## Proteins released into serum-free medium by human KM12L4a colorectal cancer cells on polyacrylamide gels [1-229 of 2748]

KM12L4a metastatic colorectal cancer cells were grown on polyacrylamide gels of different stiffness, then washed and kept in serum-free medium for two days. The conditioned medium was cleared of dead cells and concentrated to capture secreted proteins. Samples from all stiffness conditions are pooled on this page.

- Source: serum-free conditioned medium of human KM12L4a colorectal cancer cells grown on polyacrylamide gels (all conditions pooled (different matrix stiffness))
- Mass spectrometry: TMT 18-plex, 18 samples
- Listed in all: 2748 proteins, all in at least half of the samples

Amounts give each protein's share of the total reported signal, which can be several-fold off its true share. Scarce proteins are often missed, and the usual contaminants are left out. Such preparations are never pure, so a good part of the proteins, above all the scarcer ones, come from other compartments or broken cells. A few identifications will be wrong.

1. Keratin, type II cytoskeletal 8 (KRT8) [P05787]	9200 ppm
2. Pyruvate kinase PKM (PKM) [P14618]	9100 ppm
3. Heat shock cognate 71 kDa protein (HSPA8) [P11142]	7400 ppm
4. Heat shock protein HSP 90-alpha (HSP90AA1) [P07900]	7300 ppm
5. Ezrin (EZR) [P15311]	7300 ppm
6. Myosin-9 (MYH9) [P35579]	7200 ppm
7. Filamin-B (FLNB) [O75369]	7100 ppm
8. Nucleolin (NCL) [P19338]	6900 ppm
9. Actin, cytoplasmic 1 (ACTB) [P60709]	6300 ppm
10. Prelamin-A/C (LMNA) [P02545]	6300 ppm
11. Alpha-enolase (ENO1) [P06733]	6300 ppm
12. Annexin A2 (ANXA2/ANXA2P2) [P07355]	6100 ppm
13. Glyceraldehyde-3-phosphate dehydrogenase (GAPDH) [P04406]	6000 ppm
14. Plectin (PLEC) [Q15149]	5300 ppm
15. CD109 antigen (CD109) [Q6YHK3]	5100 ppm
16. Peptidyl-prolyl cis-trans isomerase B (PPIB) [P23284]	5000 ppm
17. Phosphoglycerate kinase 1 (PGK1) [P00558]	5000 ppm
18. Triosephosphate isomerase (TPI1) [P60174]	4900 ppm
19. Alpha-actinin-4 (ACTN4) [O43707]	4800 ppm
20. Spectrin alpha chain, non-erythrocytic 1 (SPTAN1) [Q13813]	4800 ppm
21. Endoplasmic reticulum chaperone BiP (HSPA5) [P11021]	4700 ppm
22. Protein disulfide-isomerase A3 (PDIA3) [P30101]	4600 ppm
23. Lysozyme C (LYZ) [P61626]	4500 ppm
24. Elongation factor 2 (EEF2) [P13639]	4400 ppm
25. Glycogen phosphorylase, brain form (PYGB) [P11216]	4400 ppm
26. Histone H2B type 2-E (H2BC21/H2BC3/H2BC17/…) [Q16778]	4300 ppm
27. Calsyntenin-1 (CLSTN1) [O94985]	4300 ppm
28. Beta-hexosaminidase subunit beta (HEXB) [P07686]	4300 ppm
29. Ras GTPase-activating-like protein IQGAP1 (IQGAP1) [P46940]	4200 ppm
30. Thrombospondin-2 (THBS2) [P35442]	4100 ppm
31. Fructose-bisphosphate aldolase A (ALDOA) [P04075]	3900 ppm
32. Keratin, type I cytoskeletal 18 (KRT18) [P05783]	3900 ppm
33. Cell migration-inducing and hyaluronan-binding protein (CEMIP) [Q8WUJ3]	3800 ppm
34. Protein disulfide-isomerase (P4HB) [P07237]	3800 ppm
35. Prosaposin (PSAP) [P07602]	3600 ppm
36. Fatty acid synthase (FASN) [P49327]	3600 ppm
37. Laminin subunit alpha-3 (LAMA3) [Q16787]	3500 ppm
38. Heat shock protein HSP 90-beta (HSP90AB1) [P08238]	3500 ppm
39. Malate dehydrogenase, cytoplasmic (MDH1) [P40925]	3500 ppm
40. Laminin subunit gamma-1 (LAMC1) [P11047]	3400 ppm
41. Regenerating islet-derived protein 4 (REG4) [Q9BYZ8]	3400 ppm
42. Histone H4 (H4C1) [P62805]	3400 ppm
43. Tubulin alpha-1A chain (TUBA1A/TUBA3D/TUBA3C/…) [Q71U36]	3300 ppm
44. Transketolase (TKT) [P29401]	3300 ppm
45. Elongation factor 1-alpha 1 (EEF1A1/EEF1A1P5) [P68104]	3300 ppm
46. Filamin-A (FLNA) [P21333]	3200 ppm
47. Basement membrane-specific heparan sulfate proteoglycan core protein (HSPG2) [P98160]	3200 ppm
48. Histone H1.4 (H1-4) [P10412]	3100 ppm
49. 60 kDa heat shock protein, mitochondrial (HSPD1) [P10809]	3100 ppm
50. Stress-induced-phosphoprotein 1 (STIP1) [P31948]	3000 ppm
51. Heat shock 70 kDa protein 1B (HSPA1B/HSPA1A) [P0DMV9]	3000 ppm
52. Ribosome-binding protein 1 (RRBP1) [Q9P2E9]	3000 ppm
53. Calumenin (CALU) [O43852]	3000 ppm
54. Glucose-6-phosphate isomerase (GPI) [P06744]	2900 ppm
55. 14-3-3 protein epsilon (YWHAE) [P62258]	2800 ppm
56. Golgi apparatus protein 1 (GLG1) [Q92896]	2800 ppm
57. Nucleoside diphosphate kinase B (NME2/NME2P1) [P22392]	2800 ppm
58. Protein disulfide-isomerase A4 (PDIA4) [P13667]	2700 ppm
59. Endoplasmin (HSP90B1) [P14625]	2700 ppm
60. Transitional endoplasmic reticulum ATPase (VCP) [P55072]	2700 ppm
61. Tubulin beta-4B chain (TUBB4B/TUBB4A) [P68371]	2700 ppm
62. Heterogeneous nuclear ribonucleoproteins A2/B1 (HNRNPA2B1) [P22626]	2600 ppm
63. Proprotein convertase subtilisin/kexin type 9 (PCSK9) [Q8NBP7]	2600 ppm
64. Nucleophosmin (NPM1) [P06748]	2600 ppm
65. Cofilin-1 (CFL1) [P23528]	2600 ppm
66. High mobility group protein B1 (HMGB1/HMGB1P1) [P09429]	2600 ppm
67. Spectrin beta chain, non-erythrocytic 1 (SPTBN1) [Q01082]	2600 ppm
68. Heterogeneous nuclear ribonucleoprotein U (HNRNPU) [Q00839]	2600 ppm
69. Ribonuclease T2 (RNASET2) [O00584]	2500 ppm
70. Heat shock 70 kDa protein 4 (HSPA4) [P34932]	2500 ppm
71. Elongation factor 1-gamma (EEF1G) [P26641]	2500 ppm
72. Clathrin heavy chain 1 (CLTC) [Q00610]	2400 ppm
73. Cytoplasmic dynein 1 heavy chain 1 (DYNC1H1) [Q14204]	2400 ppm
74. Phospholipase B-like 1 (PLBD1) [Q6P4A8]	2400 ppm
75. Laminin subunit beta-1 (LAMB1) [P07942]	2300 ppm
76. Heterogeneous nuclear ribonucleoprotein M (HNRNPM) [P52272]	2300 ppm
77. Nuclear migration protein nudC (NUDC) [Q9Y266]	2300 ppm
78. Procollagen-lysine,2-oxoglutarate 5-dioxygenase 1 (PLOD1) [Q02809]	2300 ppm
79. Calreticulin (CALR) [P27797]	2300 ppm
80. Fibronectin (FN1) [P02751]	2300 ppm
81. Nucleobindin-1 (NUCB1) [Q02818]	2200 ppm
82. ATP synthase F(1) complex subunit alpha, mitochondrial (ATP5F1A) [P25705]	2200 ppm
83. Peptidyl-prolyl cis-trans isomerase A (PPIA) [P62937]	2200 ppm
84. Ubiquitin-like modifier-activating enzyme 1 (UBA1) [P22314]	2200 ppm
85. T-complex protein 1 subunit epsilon (CCT5) [P48643]	2200 ppm
86. Eukaryotic initiation factor 4A-I (EIF4A1) [P60842]	2200 ppm
87. Amyloid-beta precursor protein (APP) [P05067]	2100 ppm
88. Actin, alpha skeletal muscle (ACTA1/ACTC1/ACTG2/…) [P68133]	2100 ppm
89. Heterogeneous nuclear ribonucleoprotein A/B (HNRNPAB) [Q99729]	2100 ppm
90. CCN family member 2 (CCN2) [P29279]	2000 ppm
91. Phosphoglycerate mutase 1 (PGAM1) [P18669]	2000 ppm
92. Desmoglein-2 (DSG2) [Q14126]	2000 ppm
93. C-1-tetrahydrofolate synthase, cytoplasmic (MTHFD1) [P11586]	2000 ppm
94. Eukaryotic translation initiation factor 5A-1 (EIF5A/EIF5AL1/EIF5A2) [P63241]	2000 ppm
95. 45 kDa calcium-binding protein (SDF4) [Q9BRK5]	2000 ppm
96. Poly [ADP-ribose] polymerase 1 (PARP1) [P09874]	1900 ppm
97. Thioredoxin (TXN) [P10599]	1900 ppm
98. Transaldolase (TALDO1) [P37837]	1900 ppm
99. Lysosomal protective protein (CTSA) [P10619]	1900 ppm
100. Lamin-B1 (LMNB1) [P20700]	1900 ppm
101. Transforming growth factor-beta-induced protein ig-h3 (TGFBI) [Q15582]	1900 ppm
102. Inorganic pyrophosphatase (PPA1) [Q15181]	1900 ppm
103. T-complex protein 1 subunit theta (CCT8) [P50990]	1800 ppm
104. Talin-1 (TLN1) [Q9Y490]	1800 ppm
105. Adenylyl cyclase-associated protein 1 (CAP1) [Q01518]	1800 ppm
106. Alpha-mannosidase 2 (MAN2A1) [Q16706]	1800 ppm
107. Adenosylhomocysteinase (AHCY) [P23526]	1800 ppm
108. Small ribosomal subunit protein eS1 (RPS3A) [P61247]	1800 ppm
109. Keratin, type I cytoskeletal 19 (KRT19) [P08727]	1800 ppm
110. N-acetylgalactosaminyltransferase 7 (GALNT7) [Q86SF2]	1800 ppm
111. Nucleolar and coiled-body phosphoprotein 1 (NOLC1) [Q14978]	1800 ppm
112. NAD(P)H dehydrogenase [quinone] 1 (NQO1) [P15559]	1800 ppm
113. Heterogeneous nuclear ribonucleoproteins C1/C2 (HNRNPC) [P07910]	1800 ppm
114. Stress-70 protein, mitochondrial (HSPA9) [P38646]	1800 ppm
115. Gamma-glutamyl hydrolase (GGH) [Q92820]	1800 ppm
116. Rab GDP dissociation inhibitor beta (GDI2) [P50395]	1800 ppm
117. Aspartate aminotransferase, cytoplasmic (GOT1) [P17174]	1700 ppm
118. Glycine--tRNA ligase (GARS1) [P41250]	1700 ppm
119. Superoxide dismutase [Cu-Zn] (SOD1) [P00441]	1700 ppm
120. Alpha-2-macroglobulin-like protein 1 (A2ML1) [A8K2U0]	1700 ppm
121. X-ray repair cross-complementing protein 5 (XRCC5) [P13010]	1700 ppm
122. Glycogen phosphorylase, liver form (PYGL) [P06737]	1700 ppm
123. X-ray repair cross-complementing protein 6 (XRCC6) [P12956]	1700 ppm
124. 10 kDa heat shock protein, mitochondrial (HSPE1) [P61604]	1700 ppm
125. Polyadenylate-binding protein 1 (PABPC1/PABPC3) [P11940]	1700 ppm
126. T-complex protein 1 subunit eta (CCT7) [Q99832]	1700 ppm
127. Peroxiredoxin-1 (PRDX1) [Q06830]	1700 ppm
128. T-complex protein 1 subunit beta (CCT2) [P78371]	1700 ppm
129. 14-3-3 protein zeta/delta (YWHAZ) [P63104]	1700 ppm
130. Small ribosomal subunit protein uS4 (RPS9) [P46781]	1700 ppm
131. Galectin-3-binding protein (LGALS3BP) [Q08380]	1700 ppm
132. Small ribosomal subunit protein uS5 (RPS2) [P15880]	1700 ppm
133. Cathepsin Z (CTSZ) [Q9UBR2]	1700 ppm
134. SERPINE1 mRNA-binding protein 1 (SERBP1) [Q8NC51]	1600 ppm
135. Eukaryotic translation initiation factor 3 subunit A (EIF3A) [Q14152]	1600 ppm
136. Microtubule-associated protein 4 (MAP4) [P27816]	1600 ppm
137. Transferrin receptor protein 1 (TFRC) [P02786]	1600 ppm
138. Hypoxia up-regulated protein 1 (HYOU1) [Q9Y4L1]	1600 ppm
139. Lupus La protein (SSB) [P05455]	1600 ppm
140. L-lactate dehydrogenase B chain (LDHB) [P07195]	1600 ppm
141. Calnexin (CANX) [P27824]	1600 ppm
142. Small ribosomal subunit protein uS3 (RPS3) [P23396]	1600 ppm
143. Non-histone chromosomal protein HMG-17 (HMGN2) [P05204]	1600 ppm
144. Treacle protein (TCOF1) [Q13428]	1600 ppm
145. Heterogeneous nuclear ribonucleoprotein Q (SYNCRIP) [O60506]	1500 ppm
146. Splicing factor, proline- and glutamine-rich (SFPQ) [P23246]	1500 ppm
147. Large ribosomal subunit protein uL3 (RPL3) [P39023]	1500 ppm
148. Agrin (AGRN) [O00468]	1500 ppm
149. Proliferation-associated protein 2G4 (PA2G4) [Q9UQ80]	1500 ppm
150. T-complex protein 1 subunit gamma (CCT3) [P49368]	1500 ppm
151. Peptidyl-prolyl cis-trans isomerase FKBP4 (FKBP4) [Q02790]	1500 ppm
152. Elongation factor 1-beta (EEF1B2) [P24534]	1500 ppm
153. Vinculin (VCL) [P18206]	1500 ppm
154. Programmed cell death 6-interacting protein (PDCD6IP) [Q8WUM4]	1500 ppm
155. Isocitrate dehydrogenase [NADP] cytoplasmic (IDH1) [O75874]	1500 ppm
156. NPC intracellular cholesterol transporter 2 (NPC2) [P61916]	1500 ppm
157. Dipeptidyl peptidase 1 (CTSC) [P53634]	1500 ppm
158. Calcyclin-binding protein (CACYBP) [Q9HB71]	1500 ppm
159. Annexin A5 (ANXA5) [P08758]	1400 ppm
160. Large ribosomal subunit protein uL4 (RPL4) [P36578]	1400 ppm
161. Lamin-B2 (LMNB2) [Q03252]	1400 ppm
162. D-3-phosphoglycerate dehydrogenase (PHGDH) [O43175]	1400 ppm
163. Sulfhydryl oxidase 1 (QSOX1) [O00391]	1400 ppm
164. Heterogeneous nuclear ribonucleoprotein A1 (HNRNPA1) [P09651]	1400 ppm
165. Neutral alpha-glucosidase AB (GANAB) [Q14697]	1400 ppm
166. Cathepsin D (CTSD) [P07339]	1400 ppm
167. Small ribosomal subunit protein eS6 (RPS6) [P62753]	1400 ppm
168. Hepatocyte growth factor receptor (MET) [P08581]	1400 ppm
169. Beta-hexosaminidase subunit alpha (HEXA) [P06865]	1400 ppm
170. Cullin-associated NEDD8-dissociated protein 1 (CAND1) [Q86VP6]	1400 ppm
171. Histone H1.5 (H1-5) [P16401]	1400 ppm
172. Sodium/potassium-transporting ATPase subunit beta-1 (ATP1B1) [P05026]	1400 ppm
173. Cathepsin B (CTSB) [P07858]	1400 ppm
174. CD44 antigen (CD44) [P16070]	1400 ppm
175. Putative phospholipase B-like 2 (PLBD2) [Q8NHP8]	1300 ppm
176. Transcription intermediary factor 1-beta (TRIM28) [Q13263]	1300 ppm
177. Puromycin-sensitive aminopeptidase (NPEPPS) [P55786]	1300 ppm
178. Acid ceramidase (ASAH1) [Q13510]	1300 ppm
179. DNA topoisomerase 1 (TOP1) [P11387]	1300 ppm
180. Sodium/potassium-transporting ATPase subunit alpha-1 (ATP1A1) [P05023]	1300 ppm
181. 14-3-3 protein gamma (YWHAG) [P61981]	1300 ppm
182. CD166 antigen (ALCAM) [Q13740]	1300 ppm
183. Large ribosomal subunit protein uL13 (RPL13A/RPL13AP3) [P40429]	1300 ppm
184. Kunitz-type protease inhibitor 1 (SPINT1) [O43278]	1300 ppm
185. Glucosidase 2 subunit beta (PRKCSH) [P14314]	1300 ppm
186. Small ribosomal subunit protein eS8 (RPS8) [P62241]	1200 ppm
187. N-acetylglucosamine-6-sulfatase (GNS) [P15586]	1200 ppm
188. Legumain (LGMN) [Q99538]	1200 ppm
189. Actin-related protein 2/3 complex subunit 1B (ARPC1B) [O15143]	1200 ppm
190. FACT complex subunit SSRP1 (SSRP1) [Q08945]	1200 ppm
191. Obg-like ATPase 1 (OLA1) [Q9NTK5]	1200 ppm
192. Heterogeneous nuclear ribonucleoprotein D0 (HNRNPD) [Q14103]	1200 ppm
193. Plasma alpha-L-fucosidase (FUCA2) [Q9BTY2]	1200 ppm
194. Large ribosomal subunit protein eL8 (RPL7A) [P62424]	1200 ppm
195. Insulin-like growth factor-binding protein 3 (IGFBP3) [P17936]	1200 ppm
196. Large ribosomal subunit protein uL1 (RPL10A) [P62906]	1200 ppm
197. 5'-nucleotidase domain-containing protein 1 (NT5DC1) [Q5TFE4]	1200 ppm
198. 14-3-3 protein sigma (SFN) [P31947]	1200 ppm
199. ATP-citrate synthase (ACLY) [P53396]	1200 ppm
200. Large ribosomal subunit protein uL23 (RPL23A) [P62750]	1200 ppm
201. Band 4.1-like protein 2 (EPB41L2) [O43491]	1200 ppm
202. Epithelial cell adhesion molecule (EPCAM) [P16422]	1200 ppm
203. Protein S100-A6 (S100A6) [P06703]	1200 ppm
204. Arginine--tRNA ligase, cytoplasmic (RARS1) [P54136]	1200 ppm
205. WD repeat-containing protein 1 (WDR1) [O75083]	1200 ppm
206. Multifunctional procollagen lysine hydroxylase and glycosyltransferase LH3 (PLOD3) [O60568]	1200 ppm
207. SPARC-related modular calcium-binding protein 1 (SMOC1) [Q9H4F8]	1100 ppm
208. Thioredoxin reductase 1, cytoplasmic (TXNRD1) [Q16881]	1100 ppm
209. Large ribosomal subunit protein eL15 (RPL15) [P61313]	1100 ppm
210. Scaffold attachment factor B1 (SAFB) [Q15424]	1100 ppm
211. Annexin A1 (ANXA1) [P04083]	1100 ppm
212. Alpha-actinin-1 (ACTN1) [P12814]	1100 ppm
213. NADP-dependent malic enzyme (ME1) [P48163]	1100 ppm
214. Small ribosomal subunit protein RACK1 (RACK1) [P63244]	1100 ppm
215. Amino acid transporter heavy chain SLC3A2 (SLC3A2) [P08195]	1100 ppm
216. Glutathione synthetase (GSS) [P48637]	1100 ppm
217. High mobility group protein B2 (HMGB2) [P26583]	1100 ppm
218. Beta-2-microglobulin (B2M) [P61769]	1100 ppm
219. Progranulin (GRN) [P28799]	1100 ppm
220. 14-3-3 protein beta/alpha (YWHAB) [P31946]	1100 ppm
221. Interleukin enhancer-binding factor 3 (ILF3) [Q12906]	1100 ppm
222. Histidine--tRNA ligase, cytoplasmic (HARS1) [P12081]	1100 ppm
223. Bifunctional glutamate/proline--tRNA ligase (EPRS1) [P07814]	1100 ppm
224. Parkinson disease protein 7 (PARK7) [Q99497]	1100 ppm
225. Large ribosomal subunit protein eL27 (RPL27) [P61353]	1100 ppm
226. Isoleucine--tRNA ligase, cytoplasmic (IARS1) [P41252]	1100 ppm
227. T-complex protein 1 subunit delta (CCT4) [P50991]	1100 ppm
228. Endoplasmic reticulum resident protein 29 (ERP29) [P30040]	1100 ppm
229. Growth/differentiation factor 15 (GDF15) [Q99988]	1100 ppm

Alongside classically secreted and matrix proteins such as thrombospondin-2, laminin alpha-3 and gamma-1 chains, perlecan (HSPG2), CD109, CEMIP, lysozyme and the intestinal lectin REG4, the medium holds many abundant cytoplasmic proteins, including glycolytic enzymes, chaperones, keratins and histones. These likely reach the medium through extracellular vesicles, unconventional secretion or release from dying cells, so high rank here does not by itself mean a protein is actively secreted.